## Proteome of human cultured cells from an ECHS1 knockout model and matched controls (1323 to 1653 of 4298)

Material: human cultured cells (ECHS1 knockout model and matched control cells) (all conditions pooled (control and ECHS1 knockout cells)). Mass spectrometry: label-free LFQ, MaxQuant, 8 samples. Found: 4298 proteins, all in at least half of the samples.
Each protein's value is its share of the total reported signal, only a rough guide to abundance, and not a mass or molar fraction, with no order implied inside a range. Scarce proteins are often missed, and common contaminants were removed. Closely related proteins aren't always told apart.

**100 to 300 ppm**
- ACSF3, Malonate--CoA ligase ACSF3, mitochondrial
- ADAM10, Disintegrin and metalloproteinase domain-containing protein 10
- ADPGK, ADP-dependent glucokinase
- ATRX, Transcriptional regulator ATRX
- BNIP1, Vesicle transport protein SEC20
- CAND1, Cullin-associated NEDD8-dissociated protein 1
- CDC37, Hsp90 co-chaperone Cdc37
- DPM1, Dolichol-phosphate mannosyltransferase subunit 1
- DRG1, Developmentally-regulated GTP-binding protein 1
- EIF3D, Eukaryotic translation initiation factor 3 subunit D
- EIF3G, Eukaryotic translation initiation factor 3 subunit G
- EML4, Echinoderm microtubule-associated protein-like 4
- ERBIN, Erbin
- ESD, S-formylglutathione hydrolase
- GCDH, Glutaryl-CoA dehydrogenase, mitochondrial
- GNA13, Guanine nucleotide-binding protein subunit alpha-13
- H1-3, Histone H1.3
- HP1BP3, Heterochromatin protein 1-binding protein 3
- LDAH, Lipid droplet-associated hydrolase
- MAIP1, m-AAA protease-interacting protein 1, mitochondrial
- MAP4, Microtubule-associated protein 4
- MARCKS, Myristoylated alanine-rich C-kinase substrate
- MKI67, Proliferation marker protein Ki-67
- MRPL58, Large ribosomal subunit protein mL62
- NUP62, Nuclear pore glycoprotein p62
- PAFAH1B2, Platelet-activating factor acetylhydrolase IB subunit alpha2
- PLOD3, Multifunctional procollagen lysine hydroxylase and glycosyltransferase LH3
- POLDIP2, Polymerase delta-interacting protein 2
- PPP2CA, Serine/threonine-protein phosphatase 2A catalytic subunit alpha isoform
- PRKAR2A, cAMP-dependent protein kinase type II-alpha regulatory subunit
- PSMB7, Proteasome subunit beta type-7
- RCN3, Reticulocalbin-3
- RHOC, Rho-related GTP-binding protein RhoC
- RSU1, Ras suppressor protein 1
- SARNP, SAP domain-containing ribonucleoprotein
- SF3A1, Splicing factor 3A subunit 1
- SLC30A1, Proton-coupled zinc antiporter SLC30A1
- SMARCC2, SWI/SNF complex subunit SMARCC2
- SMC2, Structural maintenance of chromosomes protein 2
- SNRNP200, U5 small nuclear ribonucleoprotein 200 kDa helicase
- SRSF7, Serine/arginine-rich splicing factor 7
- SUMF2, Inactive C-alpha-formylglycine-generating enzyme 2
- TOMM34, Mitochondrial import receptor subunit TOM34
- TPM4, Tropomyosin alpha-4 chain
- TRIP12, E3 ubiquitin-protein ligase TRIP12
- TST, Thiosulfate sulfurtransferase
- UBE2V1, Ubiquitin-conjugating enzyme E2 variant 1
- UFL1, E3 UFM1-protein ligase 1
- VARS1, Valine--tRNA ligase

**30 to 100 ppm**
- AARS2, Alanine--tRNA ligase, mitochondrial
- ABRACL, Costars family protein ABRACL
- ACAD10, Acyl-CoA dehydrogenase family member 10
- ACADSB, Short/branched chain specific acyl-CoA dehydrogenase, mitochondrial
- ACAP2, Arf-GAP with coiled-coil, ANK repeat and PH domain-containing protein 2
- ACIN1, Apoptotic chromatin condensation inducer in the nucleus
- ACOT8, Acyl-coenzyme A thioesterase 8
- ADGRL2, Adhesion G protein-coupled receptor L2
- ADH5, Alcohol dehydrogenase class-3
- ADK, Adenosine kinase
- AGTRAP, Type-1 angiotensin II receptor-associated protein
- ALDH1L2, Mitochondrial 10-formyltetrahydrofolate dehydrogenase
- ALDH6A1, Methylmalonate-semialdehyde/malonate-semialdehyde dehydrogenase [acylating], mitochondrial
- ANP32B, Acidic leucine-rich nuclear phosphoprotein 32 family member B
- ANXA7, Annexin A7
- APRT, Adenine phosphoribosyltransferase
- ARG2, Arginase-2, mitochondrial
- ARMC10, Armadillo repeat-containing protein 10
- ARPC3, Actin-related protein 2/3 complex subunit 3
- ATF7, Cyclic AMP-dependent transcription factor ATF-7
- ATL2, Atlastin-2
- ATP2B4, Plasma membrane calcium-transporting ATPase 4
- ATP6V1A, V-type proton ATPase catalytic subunit A
- ATP6V1B2, V-type proton ATPase subunit B, brain isoform
- ATPAF1, ATP synthase mitochondrial F1 complex assembly factor 1
- AUP1, Lipid droplet-regulating VLDL assembly factor AUP1
- BAK1, Bcl-2 homologous antagonist/killer
- BAX, Apoptosis regulator BAX
- BAZ1A, Bromodomain adjacent to zinc finger domain protein 1A
- BAZ1B, Tyrosine-protein kinase BAZ1B
- BLM, RecQ-like DNA helicase BLM
- BOLA3, BolA-like protein 3
- BPHL, Serine hydrolase BPHL
- BTF3L4, Transcription factor BTF3 homolog 4
- BUB3, Mitotic checkpoint protein BUB3
- CAB39, Calcium-binding protein 39
- CAD, Multifunctional protein CAD
- CAPG, Macrophage-capping protein
- CAPRIN1, Caprin-1
- CBR1, Carbonyl reductase [NADPH] 1
- CDC5L, Cell division cycle 5-like protein
- CDK1, Cyclin-dependent kinase 1
- CEBPB, CCAAT/enhancer-binding protein beta
- CELF1, CUGBP Elav-like family member 1
- CENPV, Centromere protein V
- CERS6, Ceramide synthase 6
- CHCHD6, MICOS complex subunit MIC25
- CHP1, Calcineurin B homologous protein 1
- CIRBP, Cold-inducible RNA-binding protein
- CNN2, Calponin-2
- COQ9, Ubiquinone biosynthesis protein COQ9, mitochondrial
- COX15, Heme A synthase COX15
- COX20, Cytochrome c oxidase assembly protein COX20, mitochondrial
- CPNE3, Copine-3
- CRABP2, Cellular retinoic acid-binding protein 2
- CSPG4, Chondroitin sulfate proteoglycan 4
- CTCF, Transcriptional repressor CTCF
- CYFIP1, Cytoplasmic FMR1-interacting protein 1
- CYP51A1, Lanosterol 14-alpha demethylase
- DBT, Lipoamide acyltransferase component of branched-chain alpha-keto acid dehydrogenase complex, mitochondrial
- DCXR, L-xylulose reductase
- DDAH1, N(G),N(G)-dimethylarginine dimethylaminohydrolase 1
- DDB1, DNA damage-binding protein 1
- DDI2, Protein DDI1 homolog 2
- DDX3X/DDX3Y, ATP-dependent RNA helicase DDX3X
- DDX50, ATP-dependent RNA helicase DDX50
- DDX6, Probable ATP-dependent RNA helicase DDX6
- DHTKD1, 2-oxoadipate dehydrogenase complex component E1
- DIABLO, Diablo IAP-binding mitochondrial protein
- DNAJC10, DnaJ homolog subfamily C member 10
- DNAJC8, DnaJ homolog subfamily C member 8
- DNM1L, Dynamin-1-like protein
- DSG2, Desmoglein-2
- DSTN, Destrin
- DYNLT3, Dynein light chain Tctex-type 3
- EDF1, Endothelial differentiation-related factor 1
- EEF1E1, Eukaryotic translation elongation factor 1 epsilon-1
- EIF2A, Eukaryotic translation initiation factor 2A
- EIF3M, Eukaryotic translation initiation factor 3 subunit M
- EIF4E, Eukaryotic translation initiation factor 4E
- EIF4G2, Eukaryotic translation initiation factor 4 gamma 2
- ERG28, Ergosterol biosynthetic protein 28 homolog
- ERGIC2, Endoplasmic reticulum-Golgi intermediate compartment protein 2
- ERLEC1, Endoplasmic reticulum lectin 1
- ERMP1, Endoplasmic reticulum metallopeptidase 1
- ESYT1, Extended synaptotagmin-1
- FARSA, Phenylalanine--tRNA ligase alpha subunit
- FARSB, Phenylalanine--tRNA ligase beta subunit
- FDFT1, Squalene synthase
- FECH, Ferrochelatase, mitochondrial
- FKBP4, Peptidyl-prolyl cis-trans isomerase FKBP4
- FLOT2, Flotillin-2
- FMC1/LUC7L2, Protein FMC1 homolog
- FNDC3B, Fibronectin type III domain-containing protein 3B
- G6PD, Glucose-6-phosphate 1-dehydrogenase
- GCN1, Stalled ribosome sensor GCN1
- GDAP1, Ganglioside-induced differentiation-associated protein 1
- GLDC, Glycine dehydrogenase (decarboxylating), mitochondrial
- GNS, N-acetylglucosamine-6-sulfatase
- GOLM1, Golgi membrane protein 1
- GPC4, Glypican-4
- GPX8, Probable glutathione peroxidase 8
- GSPT1, Eukaryotic peptide chain release factor GTP-binding subunit ERF3A
- GSR, Glutathione reductase, mitochondrial
- GSTK1, Glutathione S-transferase kappa 1
- GSTO1, Glutathione S-transferase omega-1
- HCFC1, Host cell factor 1
- HEBP1, Heme-binding protein 1
- HIGD1A, HIG1 domain family member 1A, mitochondrial
- HLTF, Helicase-like transcription factor
- HNRNPUL1, Heterogeneous nuclear ribonucleoprotein U-like protein 1
- ICMT, Protein-S-isoprenylcysteine O-methyltransferase
- IFI16, Gamma-interferon-inducible protein 16
- IGFBP7, Insulin-like growth factor-binding protein 7
- IMPDH2, Inosine-5'-monophosphate dehydrogenase 2
- IPO7, Importin-7
- ITGA3, Integrin alpha-3
- JAM3, Junctional adhesion molecule C
- JUN, Transcription factor Jun
- KIF4A, Chromosome-associated kinesin KIF4A
- LARP1, La-related protein 1
- LASP1, LIM and SH3 domain protein 1
- LMAN2L, VIP36-like protein
- LYRM7, Complex III assembly factor LYRM7
- MAN2A1, Alpha-mannosidase 2
- MAP1B, Microtubule-associated protein 1B
- MCAM, Cell surface glycoprotein MUC18
- MECR, Enoyl-[acyl-carrier-protein] reductase, mitochondrial
- MEN1, Menin
- MFN2, Mitofusin-2
- MGME1, Mitochondrial genome maintenance exonuclease 1
- MICU2, Calcium uptake protein 2, mitochondrial
- MRPL14, Large ribosomal subunit protein uL14m
- MRPL16, Large ribosomal subunit protein uL16m
- MRPL17, Large ribosomal subunit protein bL17m
- MRPL18, Large ribosomal subunit protein uL18m
- MRPL30, Large ribosomal subunit protein uL30m
- MRPL33, Large ribosomal subunit protein bL33m
- MRPL48, Large ribosomal subunit protein mL48
- MRPS18A, Large ribosomal subunit protein mL66
- MRPS21, Small ribosomal subunit protein bS21m
- MRPS26, Small ribosomal subunit protein mS26
- MRPS28, Small ribosomal subunit protein bS1m
- MRPS31, Small ribosomal subunit protein mS31
- MRPS6, Small ribosomal subunit protein bS6m
- MSH6, DNA mismatch repair protein Msh6
- MTREX, Exosome RNA helicase MTR4
- MTX3, Metaxin-3
- NAPA, Alpha-soluble NSF attachment protein
- NCAPG, Condensin complex subunit 3
- NCOA5, Nuclear receptor coactivator 5
- NDRG1, Protein NDRG1
- NDUFAF1, Complex I intermediate-associated protein 30, mitochondrial
- NDUFB1, NADH dehydrogenase [ubiquinone] 1 beta subcomplex subunit 1
- NECTIN2, Nectin-2
- NFKB2, Nuclear factor NF-kappa-B p100 subunit
- NFS1, Cysteine desulfurase
- NHERF1, Na(+)/H(+) exchange regulatory cofactor NHE-RF1
- NIBAN2, Protein Niban 2
- NIT2, Omega-amidase NIT2
- NOP2, 28S rRNA (cytosine(4447)-C(5))-methyltransferase
- NSUN4, 5-cytosine rRNA methyltransferase NSUN4
- NUMA1, Nuclear mitotic apparatus protein 1
- NUP133, Nuclear pore complex protein Nup133
- NUP210, Nuclear pore membrane glycoprotein 210
- NUP35, Nucleoporin NUP35
- NUP54, Nucleoporin p54
- NUP98, Nuclear pore complex protein Nup98-Nup96
- OSBPL8, Oxysterol-binding protein-related protein 8
- P3H1, Prolyl 3-hydroxylase 1
- PAK2, Serine/threonine-protein kinase PAK 2
- PALS2, Protein PALS2
- PCCB, Propionyl-CoA carboxylase beta chain, mitochondrial
- PCYOX1, Prenylcysteine oxidase 1
- PDIA5, Protein disulfide-isomerase A5
- PDLIM7, PDZ and LIM domain protein 7
- PDP1, [Pyruvate dehydrogenase [acetyl-transferring]]-phosphatase 1, mitochondrial
- PDS5B, Sister chromatid cohesion protein PDS5 homolog B
- PIGK, GPI-anchor transamidase
- PIGU, GPI-anchor transamidase component PIGU
- PITPNB, Phosphatidylinositol transfer protein beta isoform
- PLIN3, Perilipin-3
- PLPP2, Phospholipid phosphatase 2
- PLRG1, Pleiotropic regulator 1
- PNP, Purine nucleoside phosphorylase
- POR, NADPH--cytochrome P450 reductase
- PPIL1, Peptidyl-prolyl cis-trans isomerase-like 1
- PPP1R12A, Protein phosphatase 1 regulatory subunit 12A
- PRKCA/PRKCB, Protein kinase C alpha type
- PRMT5, Protein arginine N-methyltransferase 5
- PRORP, Mitochondrial ribonuclease P catalytic subunit
- PSMA2, Proteasome subunit alpha type-2
- PSMB1, Proteasome subunit beta type-1
- PSMB3, Proteasome subunit beta type-3
- PSMB5, Proteasome subunit beta type-5
- PSMC1, 26S proteasome regulatory subunit 4
- PSMC3, 26S proteasome regulatory subunit 6A
- PSMC4, 26S proteasome regulatory subunit 6B
- PSPC1, Paraspeckle component 1
- PTDSS1, Phosphatidylserine synthase 1
- PTPMT1, Phosphatidylglycerophosphatase and protein-tyrosine phosphatase 1
- PUM3, Pumilio homolog 3
- PVR, Poliovirus receptor
- RAB12, Ras-related protein Rab-12
- RAB8B, Ras-related protein Rab-8B
- RANBP2, E3 SUMO-protein ligase RanBP2
- RANGAP1, Ran GTPase-activating protein 1
- RAP2C, Ras-related protein Rap-2c
- RBM4/RBM4B, RNA-binding protein 4
- RCN2, Reticulocalbin-2
- RFTN1, Raftlin
- RPA1, Replication protein A 70 kDa DNA-binding subunit
- RPA3, Replication protein A 14 kDa subunit
- RRAS2, Ras-related protein R-Ras2
- S100A16, Protein S100-A16
- SAP18, Histone deacetylase complex subunit SAP18
- SAR1A, Small COPII coat GTPase SAR1A
- SBDS, Ribosome maturation protein SBDS
- SCAMP4, Secretory carrier-associated membrane protein 4
- SEC23A, Protein transport protein Sec23A
- SEH1L, Nucleoporin SEH1
- SEL1L, Protein sel-1 homolog 1
- SELENOT, Thioredoxin reductase-like selenoprotein T
- SF3A2, Splicing factor 3A subunit 2
- SF3B6, Splicing factor 3B subunit 6
- SLC25A19, Mitochondrial thiamine pyrophosphate carrier
- SLC25A25, Mitochondrial adenyl nucleotide antiporter SLC25A25
- SLC35B2, Adenosine 3'-phospho 5'-phosphosulfate transporter 1
- SLC7A6, Y+L amino acid transporter 2
- SMARCA4, SWI/SNF-related matrix-associated actin-dependent regulator of chromatin subfamily A member 4
- SMC4, Structural maintenance of chromosomes protein 4
- SMCHD1, Structural maintenance of chromosomes flexible hinge domain-containing protein 1
- SNRPA1, U2 small nuclear ribonucleoprotein A'
- SNRPB2, U2 small nuclear ribonucleoprotein B''
- SNX3, Sorting nexin-3
- SPRY4, Protein sprouty homolog 4
- SPTLC2, Serine palmitoyltransferase 2
- SQLE, Squalene monooxygenase
- SRSF10/SRSF12, Serine/arginine-rich splicing factor 10
- STARD9, StAR-related lipid transfer protein 9
- STMN1, Stathmin
- STRAP, Serine-threonine kinase receptor-associated protein
- STX16, Syntaxin-16
- STX6, Syntaxin-6
- SYNE3, Nesprin-3
- TAPBP, Tapasin
- TATDN1, Deoxyribonuclease TATDN1
- TAX1BP3, Tax1-binding protein 3
- TBCA, Tubulin-specific chaperone A
- TCEA1, Transcription elongation factor A protein 1
- TCERG1, Transcription elongation regulator 1
- TFB2M, Dimethyladenosine transferase 2, mitochondrial
- TFG, Protein TFG
- THBD, Thrombomodulin
- THOC5, THO complex subunit 5
- THOC6, THO complex subunit 6
- TIAL1, Nucleolysin TIAR
- TMED1, Transmembrane emp24 domain-containing protein 1
- TMED5, Transmembrane emp24 domain-containing protein 5
- TMX2, Thioredoxin-related transmembrane protein 2
- TOP2B, DNA topoisomerase 2-beta
- TOR1AIP1, Torsin-1A-interacting protein 1
- TRIM28, Transcription intermediary factor 1-beta
- TRRAP, Transformation/transcription domain-associated protein
- TSPAN13, Tetraspanin-13
- TWF1, Twinfilin-1
- TXNRD1, Thioredoxin reductase 1, cytoplasmic
- UBAP2L, Ubiquitin-associated protein 2-like
- UBASH3B, Ubiquitin-associated and SH3 domain-containing protein B
- UBE2E2/UBE2E3/UBE2E1, Ubiquitin-conjugating enzyme E2 E2
- UFSP2, Ufm1-specific protease 2
- UGP2, UTP--glucose-1-phosphate uridylyltransferase
- UHRF2, E3 ubiquitin-protein ligase UHRF2
- UPP1, Uridine phosphorylase 1
- USP24, Ubiquitin carboxyl-terminal hydrolase 24
- VAMP7, Vesicle-associated membrane protein 7
- VASP, Vasodilator-stimulated phosphoprotein
- VPS35, Vacuolar protein sorting-associated protein 35
- VWA8, von Willebrand factor A domain-containing protein 8
- YBX3, Y-box-binding protein 3
- YKT6, Synaptobrevin homolog YKT6
- YWHAH, 14-3-3 protein eta